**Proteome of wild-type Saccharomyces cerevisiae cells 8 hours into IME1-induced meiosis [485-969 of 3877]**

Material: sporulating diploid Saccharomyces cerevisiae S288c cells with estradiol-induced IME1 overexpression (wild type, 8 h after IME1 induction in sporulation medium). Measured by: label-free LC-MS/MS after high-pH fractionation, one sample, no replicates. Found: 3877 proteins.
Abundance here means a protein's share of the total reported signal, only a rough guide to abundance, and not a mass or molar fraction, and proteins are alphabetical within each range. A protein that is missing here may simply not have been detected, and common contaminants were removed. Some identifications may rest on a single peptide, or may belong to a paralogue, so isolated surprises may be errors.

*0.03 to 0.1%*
  APA1 [P16550]
  ARG4 [P04076]
  ARG7 [Q04728]
  AYR1 [P40471]
  COX6 [P00427]
  CUB1 [Q08977]
  CYC1 [P00044]
  DNM1 [P54861]
  DYS1 [P38791]
  EHT1 [P38295]
  ERG26 [P53199]
  FMP41 [P53889]
  FRA1 [Q07825]
  GAS1 [P22146]
  GCV2 [P49095]
  GDH1 [P07262]
  GLC7 [P32598]
  GPD2 [P41911]
  GPP2 [P40106]
  GSY1 [P23337]
  GUK1 [P15454]
  HIS7 [P33734]
  HMO1 [Q03973]
  HNT1 [Q04344]
  ICL2 [Q12031]
  KES1 [P35844]
  LAP2 [Q10740]
  MAE1 [P36013]
  MIC60 [P36112]
  MIS1 [P09440]
  MPM1 [P40364]
  MVD1 [P32377]
  NCL1 [P38205]
  NHP2 [P32495]
  PDX3 [P38075]
  PHO88 [P38264]
  POL30 [P15873]
  PRE6 [P40303]
  RIB3 [Q99258]
  RNA1 [P11745]
  RPB2 [P08518]
  RPE1 [P46969]
  RPL38 [P49167]
  RPL8B [P29453]
  RPN6 [Q12377]
  RPN8 [Q08723]
  SDH2 [P21801]
  SEC13 [Q04491]
  SEC18 [P18759]
  SEC26 [P41810]
  SEC7 [P11075]
  SLK19 [Q08581]
  SSA4 [P22202]
  SSB2 [P40150]
  SSD1 [P24276]
  TIF5 [P38431]
  TRP3 [P00937]
  UBC1 [P21734]
  URA4 [P20051]
  URA7 [P28274]
  VAC8 [P39968]
  VMA7 [P39111]
  VTC2 [P43585]
  VTC3 [Q02725]
  YNL134C [P53912]
  YNL247W [P53852]
  YRA1 [Q12159]

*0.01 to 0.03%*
  AAP1 [P37898]
  ADE4 [P04046]
  ADH6 [Q04894]
  AHA1 [Q12449]
  AIM41 [Q12032]
  AIM46 [P38885]
  ALD2 [P47771]
  ALT1 [P52893]
  APD1 [P38281]
  APE4 [P38821]
  APT1 [P49435]
  ARC15 [P40518]
  ARC18 [Q05933]
  ARC35 [P53731]
  ARG5,6 [Q01217]
  ARO7 [P32178]
  ARX1 [Q03862]
  ASP1 [P38986]
  ATG16 [Q03818]
  ATG8 [P38182]
  ATP11 [P32453]
  ATP15 [P21306]
  ATP20 [Q12233]
  ATX1 [P38636]
  BCH1 [Q05029]
  BEM2 [P39960]
  BMH2 [P34730]
  BNA1 [P47096]
  BNA3 [P47039]
  BNA5 [Q05979]
  CAP1 [P28495]
  CBR1 [P38626]
  CCP1 [P00431]
  CCR4 [P31384]
  CCS1 [P40202]
  CCT2 [P39076]
  CCT5 [P40413]
  CCT7 [P42943]
  CDC10 [P25342]
  CDC12 [P32468]
  CDC3 [P32457]
  CDC33 [P07260]
  CDC37 [P06101]
  CDC39 [P25655]
  CDC53 [Q12018]
  CDC9 [P04819]
  CHS5 [Q12114]
  CIN1 [P40987]
  CIR1 [P42940]
  CIR2 [Q08822]
  CIT3 [P43635]
  CLC1 [P17891]
  CMD1 [P06787]
  CMK1 [P27466]
  COQ1 [P18900]
  COQ5 [P49017]
  COX13 [P32799]
  COX5A [P00424]
  CPR3 [P25719]
  CPS1 [P27614]
  CRM1 [P30822]
  CRN1 [Q06440]
  CRP1 [P38845]
  CTA1 [P15202]
  CTT1 [P06115]
  CUE5 [Q08412]
  CWH41 [P53008]
  CYT1 [P07143]
  DBP2 [P24783]
  DBP5 [P20449]
  DEF1 [P35732]
  DHH1 [P39517]
  DLD2 [P46681]
  DLD3 [P39976]
  DMC1 [P25453]
  DPL1 [Q05567]
  DSK2 [P48510]
  DUT1 [P33317]
  ECM14 [P38836]
  ECM15 [P35195]
  ECM29 [P38737]
  EDE1 [P34216]
  EIS1 [Q05050]
  EMP47 [P43555]
  END3 [P39013]
  ERG11 [P10614]
  ERG12 [P07277]
  ERG8 [P24521]
  ERG9 [P29704]
  ERV46 [P39727]
  ESS1 [P22696]
  EXG1 [P23776]
  FAA4 [P47912]
  FAT1 [P38225]
  FES1 [P38260]
  FET3 [P38993]
  FET5 [P43561]
  FMP52 [P40008]
  FPR2 [P32472]
  FPR3 [P38911]
  FUR1 [P18562]
  GAD1 [Q04792]
  GAS5 [Q08193]
  GCD1 [P09032]
  GCV3 [P39726]
  GDB1 [Q06625]
  GEP3 [Q08622]
  GGA2 [P38817]
  GLC3 [P32775]
  GLN1 [P32288]
  GLO1 [P50107]
  GLT1 [Q12680]
  GOR1 [P53839]
  GPG1 [P53130]
  GPT2 [P36148]
  GRX3 [Q03835]
  GSC2 [P40989]
  GSF2 [Q04697]
  GSH2 [Q08220]
  GTT1 [P40582]
  HAM1 [P47119]
  HAS1 [Q03532]
  HBS1 [P32769]
  HCH1 [P53834]
  HCR1 [Q05775]
  HEF3 [P53978]
  HEK2 [P38199]
  HEM12 [P32347]
  HEM15 [P16622]
  HEM2 [P05373]
  HFD1 [Q04458]
  HIS3 [P06633]
  HIS5 [P07172]
  HMG1 [P12683]
  HMT1 [P38074]
  HOM3 [P10869]
  HPT1 [Q04178]
  HRI1 [Q05905]
  HRP1 [Q99383]
  HSP42 [Q12329]
  HXT5 [P38695]
  HXT7 [P39004]
  INP53 [Q12271]
  IRC24 [P40580]
  KRE2 [P27809]
  KRE33 [P53914]
  LEU1 [P07264]
  LEU2 [P04173]
  LEU9 [Q12166]
  LHP1 [P33399]
  LIA1 [P47120]
  LSB3 [P43603]
  LSM6 [Q06406]
  LYS2 [P07702]
  LYS9 [P38999]
  MAM33 [P40513]
  MAP1 [Q01662]
  MAP2 [P38174]
  MAS2 [P11914]
  MBF1 [O14467]
  MCA1 [Q08601]
  MCK1 [P21965]
  MCM7 [P38132]
  MDJ1 [P35191]
  MDN1 [Q12019]
  MDY2 [Q12285]
  MEF1 [P25039]
  MET10 [P39692]
  MGE1 [P38523]
  MGM101 [P32787]
  MLC1 [P53141]
  MNP1 [P53163]
  MRH1 [Q12117]
  MRI1 [Q06489]
  MSC7 [P38694]
  MSS116 [P15424]
  MTC1 [P47018]
  MTD1 [Q02046]
  MTR4 [P47047]
  MXR1 [P40029]
  MYO2 [P19524]
  MYO5 [Q04439]
  NAB3 [P38996]
  NAP1 [P25293]
  NAT1 [P12945]
  NDE2 [Q07500]
  NHP6A [P11632]
  NIF3 [P53081]
  NIT3 [P49954]
  NNR1 [P40165]
  NNR2 [P36059]
  NPL3 [Q01560]
  NPT1 [P39683]
  NQM1 [P53228]
  NRD1 [P53617]
  NSP1 [P14907]
  NSR1 [P27476]
  NTF2 [P33331]
  NTH1 [P32356]
  NUG1 [P40010]
  NUM1 [Q00402]
  NUP2 [P32499]
  ODC1 [Q03028]
  OLE1 [P21147]
  OSH2 [Q12451]
  OSH7 [P38755]
  OXP1 [P28273]
  PAN5 [P38787]
  PBY1 [P38254]
  PDR16 [P53860]
  PDX1 [P16451]
  PEP1 [P32319]
  PGM1 [P33401]
  PHO12 [P38693]
  PHO8 [P11491]
  PHO85 [P17157]
  PMT1 [P33775]
  PNP1 [Q05788]
  POB3 [Q04636]
  PRE1 [P22141]
  PRE10 [P21242]
  PRE2 [P30656]
  PRE3 [P38624]
  PRE8 [P23639]
  PRO3 [P32263]
  PRP43 [P53131]
  PRS1 [P32895]
  PRS2 [P38620]
  PRS3 [P38689]
  PRS5 [Q12265]
  PUP3 [P25451]
  PYP1 [P53981]
  QCR10 [P37299]
  QCR6 [P00127]
  QCR8 [P08525]
  QNS1 [P38795]
  QRI1 [P43123]
  RAD50 [P12753]
  RAS2 [P01120]
  RDI1 [Q12434]
  RET2 [P43621]
  RFA1 [P22336]
  RFA2 [P26754]
  RFS1 [P38234]
  RGA1 [P39083]
  RIB5 [P38145]
  RIM1 [P32445]
  RKI1 [Q12189]
  RLI1 [Q03195]
  RNQ1 [P25367]
  RNR1 [P21524]
  RPA135 [P22138]
  RPA49 [Q01080]
  RPB3 [P16370]
  RPB5 [P20434]
  RPC40 [P07703]
  RPL16A [P26784]
  RPL42A [YNL162W]
  RPL4A [P10664]
  RPN10 [P38886]
  RPN11 [P43588]
  RPN12 [P32496]
  RPN5 [Q12250]
  RPN7 [Q06103]
  RPN9 [Q04062]
  RPP1A [P05318]
  RPS0B [P46654]
  RPS1A [P33442]
  RPS21A [P0C0V8]
  RPT1 [P33299]
  RPT2 [P40327]
  RPT4 [P53549]
  RPT5 [P33297]
  RPT6 [Q01939]
  RRP12 [Q12754]
  RSE1 [Q04693]
  RSP5 [P39940]
  RTG2 [P32608]
  RTN2 [Q12443]
  RVB2 [Q12464]
  RVS161 [P25343]
  RVS167 [P39743]
  SAC1 [P32368]
  SAM4 [Q08985]
  SCS2 [P40075]
  SDS22 [P36047]
  SDS23 [P53172]
  SDS24 [P38314]
  SEC14 [P24280]
  SEC16 [P48415]
  SEC17 [P32602]
  SEC28 [P40509]
  SEC63 [P14906]
  SER3 [P40054]
  SFA1 [P32771]
  SFB3 [P38810]
  SFM1 [Q12314]
  SHB17 [P36136]
  SHP1 [P34223]
  SIN3 [P22579]
  SKP1 [P52286]
  SLA1 [P32790]
  SLA2 [P33338]
  SLY1 [P22213]
  SMC1 [P32908]
  SMC3 [P47037]
  SNF1 [P06782]
  SNZ1 [Q03148]
  SOL1 [P50278]
  SOL2 [P37262]
  SOL3 [P38858]
  SPF1 [P39986]
  SPN1 [Q06505]
  SPT4 [P32914]
  SPT5 [P27692]
  SPT6 [P23615]
  SRO9 [P25567]
  SRP1 [Q02821]
  SRP54 [P20424]
  SRP68 [P38687]
  SSA3 [P09435]
  SSS1 [P35179]
  STE24 [P47154]
  STO1 [P34160]
  SUI1 [P32911]
  SUI3 [P09064]
  SUP45 [P12385]
  SVF1 [Q05515]
  SWH1 [P35845]
  SYP1 [P25623]
  TAF14 [P35189]
  TCB1 [Q12466]
  TCP1 [P12612]
  TDA10 [P42938]
  TDH2 [P00358]
  THR1 [P17423]
  TIF34 [P40217]
  TIF35 [Q04067]
  TIF4631 [P39935]
  TIM11 [P81449]
  TIM44 [Q01852]
  TIM50 [Q02776]
  TIM9 [O74700]
  TMA10 [Q06177]
  TMA108 [P40462]
  TMA20 [P89886]
  TMT1 [P32643]
  TOM1 [Q03280]
  TOM22 [P49334]
  TPA1 [P40032]
  TPD3 [P31383]
  TPM1 [P17536]
  TPS3 [P38426]
  TRA1 [P38811]
  TRX1 [P22217]
  TUM1 [Q08686]
  TUP1 [P16649]
  TWF1 [P53250]
  TY1B-DR6 [P0C2I3]
  UBC4 [P15731]
  UBC5 [P15732]
  UBP12 [P39538]
  UBP15 [P50101]
  UBP6 [P43593]
  UFD2 [P54860]
  UGA2 [P38067]
  URA1 [P28272]
  URA5 [P13298]
  URA8 [P38627]
  UTP20 [P35194]
  UTP22 [P53254]
  UTP9 [P38882]
  VIP1 [Q06685]
  VMA6 [P32366]
  VMA8 [P32610]
  VPH1 [P32563]
  VPS13 [Q07878]
  VPS16 [Q03308]
  VPS4 [P52917]
  VPS45 [P38932]
  WBP1 [P33767]
  WRS1 [Q12109]
  XKS1 [P42826]
  YER156C [P40093]
  YFR006W [P43590]
  YGR054W [P53235]
  YGR130C [P53278]
  YGR210C [P42942]
  YGR250C [P53316]
  YGR266W [P53326]
  YHM2 [Q04013]
  YHR202W [P38887]
  YIM1 [P28625]
  YJL068C [P40363]
  YJR096W [P47137]
  YKL033W-A [Q86ZR7]
  YKR018C [P36114]
  YKR070W [P36151]
  YLR118C [Q12354]
  YML079W [Q03629]
  YMR027W [Q04371]
  YMR090W [Q04304]
  YMR196W [Q04336]
  YMR31 [P19955]
  YNR021W [P53723]
  YOL057W [Q08225]
  YOL098C [Q12496]
  YOP1 [Q12402]
  YPK1 [P12688]
  YPL225W [Q08971]
  YPR010C-A [A5Z2X5]
  YPR127W [Q06494]
  YPT7 [P32939]
  YRB1 [P41920]
  YSA1 [Q01976]
  ZEO1 [Q08245]
  ZPR1 [P53303]
  ZTA1 [P38230]